== Dmel\CG7488, GTPase Era, mitochondrial in Drosophila melanogaster ==

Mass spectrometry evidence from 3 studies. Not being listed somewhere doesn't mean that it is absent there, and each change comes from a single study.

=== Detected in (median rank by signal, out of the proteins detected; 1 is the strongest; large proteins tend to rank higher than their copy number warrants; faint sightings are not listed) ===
S2R+ cells; no. 2800 of 4200 (1 study)
prepupa; no. 3600 of 6900 (1 study)

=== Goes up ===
POLγ exonuclease-deficient mtDNA mutator vs tamas wild-type control [fat body of third instar Drosophila melanogaster larvae]: 4-fold (n=4)